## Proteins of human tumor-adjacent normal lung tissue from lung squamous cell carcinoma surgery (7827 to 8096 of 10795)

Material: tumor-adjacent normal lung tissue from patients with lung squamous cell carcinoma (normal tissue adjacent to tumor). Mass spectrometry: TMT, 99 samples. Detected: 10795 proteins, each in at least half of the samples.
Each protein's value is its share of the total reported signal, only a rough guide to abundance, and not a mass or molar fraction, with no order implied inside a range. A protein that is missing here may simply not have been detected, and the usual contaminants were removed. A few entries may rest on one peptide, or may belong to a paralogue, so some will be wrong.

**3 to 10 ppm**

| gene | protein id | name |
| --- | --- | --- |
| ABCB1 | P08183 | ATP-dependent translocase ABCB1 |
| ABCC3 | O15438 | ATP-binding cassette sub-family C member 3 |
| ABHD5 | Q8WTS1 | 1-acylglycerol-3-phosphate O-acyltransferase ABHD5 |
| ACTMAP | Q5BKX5 | Actin maturation protease |
| ACTR6 | Q9GZN1 | Actin-related protein 6 |
| ALG14 | Q96F25 | UDP-N-acetylglucosamine transferase subunit ALG14 |
| AMOT | Q4VCS5 | Angiomotin |
| ANAPC16 | Q96DE5 | Anaphase-promoting complex subunit 16 |
| ANKRD13D | Q6ZTN6 | Ankyrin repeat domain-containing protein 13D |
| ANO5 | Q75V66 | Anoctamin-5 |
| APBA1 | Q02410 | Amyloid-beta A4 precursor protein-binding family A member 1 |
| ATF1 | P18846 | Cyclic AMP-dependent transcription factor ATF-1 |
| ATP13A4 | Q4VNC1 | Probable cation-transporting ATPase 13A4 |
| BCL3 | P20749 | B-cell lymphoma 3 protein |
| BMP1 | P13497 | Bone morphogenetic protein 1 |
| BTBD10 | Q9BSF8 | BTB/POZ domain-containing protein 10 |
| BTBD2 | Q9BX70 | BTB/POZ domain-containing protein 2 |
| C1GALT1 | Q9NS00 | Glycoprotein-N-acetylgalactosamine 3-beta-galactosyltransferase 1 |
| C6orf120 | Q7Z4R8 | UPF0669 protein C6orf120 |
| CALHM6 | Q5R3K3 | Calcium homeostasis modulator protein 6 |
| CAMKK1 | Q8N5S9 | Calcium/calmodulin-dependent protein kinase kinase 1 |
| CAPN13 | Q6MZZ7 | Calpain-13 |
| CBX4 | O00257 | E3 SUMO-protein ligase CBX4 |
| CCDC158 | Q5M9N0 | Coiled-coil domain-containing protein 158 |
| CCDC187 | A0A096LP49 | Coiled-coil domain-containing protein 187 |
| CCDC57 | Q2TAC2 | Coiled-coil domain-containing protein 57 |
| CCDC71L | Q8N9Z2 | Coiled-coil domain-containing protein 71L |
| CCDC85A | Q96PX6 | Coiled-coil domain-containing protein 85A |
| CCDC92 | Q53HC0 | Coiled-coil domain-containing protein 92 |
| CD300A | Q9UGN4 | CMRF35-like molecule 8 |
| CD37 | P11049 | Leukocyte antigen CD37 |
| CD3D | P04234 | T-cell surface glycoprotein CD3 delta chain |
| CD68 | P34810 | Macrosialin |
| CD86 | P42081 | T-lymphocyte activation antigen CD86 |
| CDC42EP3 | Q9UKI2 | Cdc42 effector protein 3 |
| CEP57 | Q86XR8 | Centrosomal protein of 57 kDa |
| CFAP58 | Q5T655 | Cilia- and flagella-associated protein 58 |
| CFAP97 | Q9P2B7 | Cilia- and flagella-associated protein 97 |
| CHML | P26374 | Rab proteins geranylgeranyltransferase component A 2 |
| CKMT2 | P17540 | Creatine kinase S-type, mitochondrial |
| CKS2 | P33552 | Cyclin-dependent kinases regulatory subunit 2 |
| COX11 | Q9Y6N1 | Cytochrome c oxidase assembly protein COX11, mitochondrial |
| CPEB4 | Q17RY0 | Cytoplasmic polyadenylation element-binding protein 4 |
| CRACD | Q6ZU35 | Capping protein-inhibiting regulator of actin dynamics |
| CSNK1G1 | Q9HCP0 | Casein kinase I isoform gamma-1 |
| CTSW | P56202 | Cathepsin W |
| CTTNBP2 | Q8WZ74 | Cortactin-binding protein 2 |
| CUEDC1 | Q9NWM3 | CUE domain-containing protein 1 |
| CWC25 | Q9NXE8 | Pre-mRNA-splicing factor CWC25 homolog |
| DACT3 | Q96B18 | Dapper homolog 3 |
| DAZAP2 | Q15038 | DAZ-associated protein 2 |
| DCBLD2 | Q96PD2 | Discoidin, CUB and LCCL domain-containing protein 2 |
| DENND5A | Q6IQ26 | DENN domain-containing protein 5A |
| DFFB | O76075 | DNA fragmentation factor subunit beta |
| DHRS13 | Q6UX07 | Dehydrogenase/reductase SDR family member 13 |
| DIS3L | Q8TF46 | DIS3-like exonuclease 1 |
| DPY19L3 | Q6ZPD9 | Protein C-mannosyl-transferase DPY19L3 |
| DSTYK | Q6XUX3 | Dual serine/threonine and tyrosine protein kinase |
| DXO | O77932 | Decapping and exoribonuclease protein |
| DYNC2I1 | Q8WVS4 | Cytoplasmic dynein 2 intermediate chain 1 |
| EDNRB | P24530 | Endothelin receptor type B |
| EFS | O43281 | Embryonal Fyn-associated substrate |
| ELOF1 | P60002 | Transcription elongation factor 1 homolog |
| EMC9 | Q9Y3B6 | ER membrane protein complex subunit 9 |
| ENSG00000104972 | ENSG00000104972 |  |
| ENSG00000105327 | ENSG00000105327 |  |
| ENSG00000160404 | ENSG00000160404 |  |
| EPHB2 | P29323 | Ephrin type-B receptor 2 |
| EPM2A | O95278 | Laforin |
| ERCC6L | Q2NKX8 | DNA excision repair protein ERCC-6-like |
| ERO1B | Q86YB8 | ERO1-like protein beta |
| ETFRF1 | Q6IPR1 | Electron transfer flavoprotein regulatory factor 1 |
| ETV3 | P41162 | ETS translocation variant 3 |
| EYA3 | Q99504 | Protein phosphatase EYA3 |
| FAM210A | Q96ND0 | Protein FAM210A |
| FAM83G | A6ND36 | Protein FAM83G |
| FAM89B | Q8N5H3 | Leucine repeat adapter protein 25 |
| FBN2 | P35556 | Fibrillin-2 |
| FBRS | Q9HAH7 | Probable fibrosin-1 |
| FDX2 | Q6P4F2 | Ferredoxin-2, mitochondrial |
| FOXJ2 | Q9P0K8 | Forkhead box protein J2 |
| FPGS | Q05932 | Folylpolyglutamate synthase, mitochondrial |
| FRA10AC1 | Q70Z53 | Protein FRA10AC1 |
| FZD8 | Q9H461 | Frizzled-8 |
| GARRE1 | O15063 | Granule associated Rac and RHOG effector protein 1 |
| GBA2 | Q9HCG7 | Non-lysosomal glucosylceramidase |
| GDPGP1 | Q6ZNW5 | GDP-D-glucose phosphorylase 1 |
| GEMIN7 | Q9H840 | Gem-associated protein 7 |
| GGNBP2 | Q9H3C7 | Gametogenetin-binding protein 2 |
| GGT7 | Q9UJ14 | Glutathione hydrolase 7 |
| GHITM | Q9H3K2 | Growth hormone-inducible transmembrane protein |
| GINS1 | Q14691 | DNA replication complex GINS protein PSF1 |
| GRAMD1A | Q96CP6 | Protein Aster-A |
| GRB10 | Q13322 | Growth factor receptor-bound protein 10 |
| GTDC1 | Q4AE62 | tRNA-queuosine alpha-mannosyltransferase |
| HAUS1 | Q96CS2 | HAUS augmin-like complex subunit 1 |
| HAUS2 | Q9NVX0 | HAUS augmin-like complex subunit 2 |
| HBP1 | O60381 | HMG box-containing protein 1 |
| HECW2 | Q9P2P5 | E3 ubiquitin-protein ligase HECW2 |
| HMGA2 | P52926 | High mobility group protein HMGI-C |
| HPS4 | Q9NQG7 | BLOC-3 complex member HPS4 |
| HYAL2 | Q12891 | Hyaluronidase-2 |
| ID1 | P41134 | DNA-binding protein inhibitor ID-1 |
| IFI44L | Q53G44 | Interferon-induced protein 44-like |
| IFT56 | A0AVF1 | Intraflagellar transport protein 56 |
| IGKV1D-8 | A0A087WSZ0 | Immunoglobulin kappa variable 1D-8 |
| IGLV3-16 | A0A075B6K0 | Immunoglobulin lambda variable 3-16 |
| IL36G | Q9NZH8 | Interleukin-36 gamma |
| INO80E | Q8NBZ0 | INO80 complex subunit E |
| INTS15 | Q96N11 | Integrator complex subunit 15 |
| ITGA8 | P53708 | Integrin alpha-8 |
| ITGB1BP1 | O14713 | Integrin beta-1-binding protein 1 |
| ITGB7 | P26010 | Integrin beta-7 |
| JAK3 | P52333 | Tyrosine-protein kinase JAK3 |
| KAZN | Q674X7 | Kazrin |
| KCTD15 | Q96SI1 | BTB/POZ domain-containing protein KCTD15 |
| KCTD9 | Q7L273 | BTB/POZ domain-containing protein KCTD9 |
| KDM4B | O94953 | Lysine-specific demethylase 4B |
| KIF4A | O95239 | Chromosome-associated kinesin KIF4A |
| KPTN | Q9Y664 | KICSTOR complex protein kaptin |
| LATS1 | O95835 | Serine/threonine-protein kinase LATS1 |
| LILRB4 | Q8NHJ6 | Leukocyte immunoglobulin-like receptor subfamily B member 4 |
| LRRC14 | Q15048 | Leucine-rich repeat-containing protein 14 |
| LURAP1L | Q8IV03 | Leucine rich adaptor protein 1-like |
| MAP10 | Q9P2G4 | Microtubule-associated protein 10 |
| MAPK11 | Q15759 | Mitogen-activated protein kinase 11 |
| MBOAT1 | Q6ZNC8 | Membrane-bound glycerophospholipid O-acyltransferase 1 |
| MED11 | Q9P086 | Mediator of RNA polymerase II transcription subunit 11 |
| MEFV | O15553 | Pyrin |
| MEGF9 | Q9H1U4 | Multiple epidermal growth factor-like domains protein 9 |
| METTL9 | Q9H1A3 | Protein-L-histidine N-pros-methyltransferase |
| MRGBP | Q9NV56 | MRG/MORF4L-binding protein |
| MRPL35 | Q9NZE8 | Large ribosomal subunit protein bL35m |
| MRPL42 | Q9Y6G3 | Large ribosomal subunit protein mL42 |
| MRPL57 | Q9BQC6 | Large ribosomal subunit protein mL63 |
| MSMO1 | Q15800 | Methylsterol monooxygenase 1 |
| MT-CO1 | P00395 | Cytochrome c oxidase subunit 1 |
| MT1F | P04733 | Metallothionein-1F |
| MTF1 | Q14872 | Metal regulatory transcription factor 1 |
| MTG1 | Q9BT17 | Mitochondrial ribosome-associated GTPase 1 |
| MXD4 | Q14582 | Max dimerization protein 4 |
| NAGPA | Q9UK23 | N-acetylglucosamine-1-phosphodiester alpha-N-acetylglucosaminidase |
| NCAPH2 | Q6IBW4 | Condensin-2 complex subunit H2 |
| NDUFB2 | O95178 | NADH dehydrogenase [ubiquinone] 1 beta subcomplex subunit 2, mitochondrial |
| NEURL4 | Q96JN8 | Neuralized-like protein 4 |
| NKIRAS1 | Q9NYS0 | NF-kappa-B inhibitor-interacting Ras-like protein 1 |
| PAN3 | Q58A45 | PAN2-PAN3 deadenylation complex subunit PAN3 |
| PAPOLG | Q9BWT3 | Poly(A) polymerase gamma |
| PBX2 | P40425 | Pre-B-cell leukemia transcription factor 2 |
| PCDHGC3 | Q9UN70 | Protocadherin gamma-C3 |
| PDCD2L | Q9BRP1 | Programmed cell death protein 2-like |
| PDE7A | Q13946 | High affinity 3',5'-cyclic-AMP phosphodiesterase 7A |
| PDZRN3 | Q9UPQ7 | E3 ubiquitin-protein ligase PDZRN3 |
| PER1 | O15534 | Period circadian protein homolog 1 |
| PEX12 | O00623 | Peroxisome assembly protein 12 |
| PHF11 | Q9UIL8 | PHD finger protein 11 |
| PI15 | O43692 | Peptidase inhibitor 15 |
| PI4K2B | Q8TCG2 | Phosphatidylinositol 4-kinase type 2-beta |
| PIAS1 | O75925 | E3 SUMO-protein ligase PIAS1 |
| PITPNM2 | Q9BZ72 | Membrane-associated phosphatidylinositol transfer protein 2 |
| PJA1 | Q8NG27 | E3 ubiquitin-protein ligase Praja-1 |
| PLXNA2 | O75051 | Plexin-A2 |
| PNPLA2 | Q96AD5 | Patatin-like phospholipase domain-containing protein 2 |
| POLA2 | Q14181 | DNA polymerase alpha subunit B |
| POLE4 | Q9NR33 | DNA polymerase epsilon subunit 4 |
| POLK | Q9UBT6 | DNA polymerase kappa |
| POLRMT | O00411 | DNA-directed RNA polymerase, mitochondrial |
| PRDM10 | Q9NQV6 | PR domain zinc finger protein 10 |
| PRKAG2 | Q9UGJ0 | 5'-AMP-activated protein kinase subunit gamma-2 |
| PRKAR1B | P31321 | cAMP-dependent protein kinase type I-beta regulatory subunit |
| PTDSS2 | Q9BVG9 | Phosphatidylserine synthase 2 |
| PTS | Q03393 | 6-pyruvoyl tetrahydrobiopterin synthase |
| PUS3 | Q9BZE2 | tRNA pseudouridine(38/39) synthase |
| R3HDM1 | Q15032 | R3H domain-containing protein 1 |
| RADIL | Q96JH8 | Ras-associating and dilute domain-containing protein |
| RASAL1 | O95294 | RasGAP-activating-like protein 1 |
| RASGRP4 | Q8TDF6 | RAS guanyl-releasing protein 4 |
| RASSF4 | Q9H2L5 | Ras association domain-containing protein 4 |
| RBIS | Q8N0T1 | Ribosomal biogenesis factor |
| RC3H1 | Q5TC82 | Roquin-1 |
| RCBTB2 | O95199 | RCC1 and BTB domain-containing protein 2 |
| REM1 | O75628 | GTP-binding protein REM 1 |
| RFXANK | O14593 | DNA-binding protein RFXANK |
| RFXAP | O00287 | Regulatory factor X-associated protein |
| RHBDD1 | Q8TEB9 | Rhomboid-related protein 4 |
| RHPN2 | Q8IUC4 | Rhophilin-2 |
| RIOK2 | Q9BVS4 | Serine/threonine-protein kinase RIO2 |
| RND3 | P61587 | Rho-related GTP-binding protein RhoE |
| RNF167 | Q9H6Y7 | E3 ubiquitin-protein ligase RNF167 |
| ROBO2 | Q9HCK4 | Roundabout homolog 2 |
| RUSC1 | Q9BVN2 | AP-4 complex accessory subunit RUSC1 |
| RWDD2B | P57060 | RWD domain-containing protein 2B |
| SEC61G | P60059 | Protein transport protein Sec61 subunit gamma |
| SENP6 | Q9GZR1 | Sentrin-specific protease 6 |
| SFMBT1 | Q9UHJ3 | Scm-like with four MBT domains protein 1 |
| SFTPA2 | Q8IWL1 | Pulmonary surfactant-associated protein A2 |
| SGCE | O43556 | Epsilon-sarcoglycan |
| SGPP2 | Q8IWX5 | Sphingosine-1-phosphate phosphatase 2 |
| SGSH | P51688 | N-sulphoglucosamine sulphohydrolase |
| SH3YL1 | Q96HL8 | SH3 domain-containing YSC84-like protein 1 |
| SLC19A1 | P41440 | Reduced folate transporter |
| SLC25A40 | Q8TBP6 | Mitochondrial glutathione transporter SLC25A40 |
| SLC30A6 | Q6NXT4 | Zinc transporter 6 |
| SLC4A7 | Q9Y6M7 | Sodium bicarbonate cotransporter 3 |
| SLC7A8 | Q9UHI5 | Large neutral amino acids transporter small subunit 2 |
| SMAD1 | Q15797 | Mothers against decapentaplegic homolog 1 |
| SMCO3 | A2RU48 | Single-pass membrane and coiled-coil domain-containing protein 3 |
| SMOC2 | Q9H3U7 | SPARC-related modular calcium-binding protein 2 |
| SMPD2 | O60906 | Sphingomyelin phosphodiesterase 2 |
| SMURF2 | Q9HAU4 | E3 ubiquitin-protein ligase SMURF2 |
| SNAPC5 | O75971 | snRNA-activating protein complex subunit 5 |
| SNX11 | Q9Y5W9 | Sorting nexin-11 |
| SNX16 | P57768 | Sorting nexin-16 |
| SSBP2 | P81877 | Single-stranded DNA-binding protein 2 |
| SULF2 | Q8IWU5 | Extracellular sulfatase Sulf-2 |
| SUPT7L | O94864 | STAGA complex 65 subunit gamma |
| SYS1 | Q8N2H4 | Protein SYS1 homolog |
| TADA1 | Q96BN2 | Transcriptional adapter 1 |
| TBC1D22B | Q9NU19 | TBC1 domain family member 22B |
| TBP | P20226 | TATA-box-binding protein |
| TCAF2 | A6NFQ2 | TRPM8 channel-associated factor 2 |
| TEK | Q02763 | Angiopoietin-1 receptor |
| TEPSIN | Q96N21 | AP-4 complex accessory subunit Tepsin |
| TESC | Q96BS2 | Calcineurin B homologous protein 3 |
| TFDP1 | Q14186 | Transcription factor Dp-1 |
| THEMIS | Q8N1K5 | Protein THEMIS |
| TIE1 | P35590 | Tyrosine-protein kinase receptor Tie-1 |
| TIMM17A | Q99595 | Mitochondrial import inner membrane translocase subunit Tim17-A |
| TLR8 | Q9NR97 | Toll-like receptor 8 |
| TMCC3 | Q9ULS5 | Transmembrane and coiled-coil domain protein 3 |
| TMEM131 | Q92545 | Transmembrane protein 131 |
| TMEM181 | Q9P2C4 | Transmembrane protein 181 |
| TMEM259 | Q4ZIN3 | Membralin |
| TMEM65 | Q6PI78 | Transmembrane protein 65 |
| TNK1 | Q13470 | Non-receptor tyrosine-protein kinase TNK1 |
| TOP3A | Q13472 | DNA topoisomerase 3-alpha |
| TOPBP1 | Q92547 | DNA topoisomerase 2-binding protein 1 |
| TP53 | P04637 | Cellular tumor antigen p53 |
| TRANK1 | O15050 | TPR and ankyrin repeat-containing protein 1 |
| TRMT61B | Q9BVS5 | tRNA (adenine(58)-N(1))-methyltransferase, mitochondrial |
| TRMU | O75648 | Mitochondrial tRNA-specific 2-thiouridylase 1 |
| TSKU | Q8WUA8 | Tsukushi |
| TTC14 | Q96N46 | Tetratricopeptide repeat protein 14 |
| TTI1 | O43156 | TELO2-interacting protein 1 homolog |
| TULP3 | O75386 | Tubby-related protein 3 |
| UBE2E2 | Q96LR5 | Ubiquitin-conjugating enzyme E2 E2 |
| UBE2J2 | Q8N2K1 | Ubiquitin-conjugating enzyme E2 J2 |
| UBE2T | Q9NPD8 | Ubiquitin-conjugating enzyme E2 T |
| UBTD2 | Q8WUN7 | Ubiquitin domain-containing protein 2 |
| USP1 | O94782 | Ubiquitin carboxyl-terminal hydrolase 1 |
| USP30 | Q70CQ3 | Ubiquitin carboxyl-terminal hydrolase 30 |
| USP36 | Q9P275 | Ubiquitin carboxyl-terminal hydrolase 36 |
| VRK3 | Q8IV63 | Serine/threonine-protein kinase VRK3 |
| WDCP | Q9H6R7 | WD repeat and coiled-coil-containing protein |
| WRAP73 | Q9P2S5 | WD repeat-containing protein WRAP73 |
| XDH | P47989 | Xanthine dehydrogenase/oxidase |
| XPR1 | Q9UBH6 | Solute carrier family 53 member 1 |
| YIF1B | Q5BJH7 | Protein YIF1B |
| ZC3H6 | P61129 | Zinc finger CCCH domain-containing protein 6 |
| ZCCHC7 | Q8N3Z6 | Zinc finger CCHC domain-containing protein 7 |
| ZFYVE27 | Q5T4F4 | Protrudin |
| ZKSCAN8 | Q15776 | Zinc finger protein with KRAB and SCAN domains 8 |
| ZMIZ2 | Q8NF64 | Zinc finger MIZ domain-containing protein 2 |
| ZNF22 | P17026 | Zinc finger protein 22 |
| ZNF331 | Q9NQX6 | Zinc finger protein 331 |
| ZNF385A | Q96PM9 | Zinc finger protein 385A |
| ZNF503 | Q96F45 | Zinc finger protein 503 |
| ZNF516 | Q92618 | Zinc finger protein 516 |
| ZNF618 | Q5T7W0 | Zinc finger protein 618 |
| ZNF644 | Q9H582 | Zinc finger protein 644 |